Gallus gallus NP_001384851.1 cytochrome b5 reductase 3

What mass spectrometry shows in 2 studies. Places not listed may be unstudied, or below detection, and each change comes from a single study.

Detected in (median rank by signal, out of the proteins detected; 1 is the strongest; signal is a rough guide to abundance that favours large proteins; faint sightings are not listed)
DF-1 cells	#220 of 2800 (1 study)
DF-1 cells (Gallus gallus with Infectious bursal disease virus)	#260 of 2900 (1 study)
upper beak epithelium	#1000 of 1500 (1 study)